Title: Mus musculus Histone deacetylase 9 (Hdac9)

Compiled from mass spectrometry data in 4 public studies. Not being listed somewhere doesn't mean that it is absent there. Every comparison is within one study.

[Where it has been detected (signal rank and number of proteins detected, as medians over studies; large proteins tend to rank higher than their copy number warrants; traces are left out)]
striatum — rank 3300 of 7800 (1 study)
B cells — rank 3300 of 7500 (1 study)
primary neurons — rank 5200 of 9200 (1 study)
thalamus — rank 5900 of 8800 (1 study)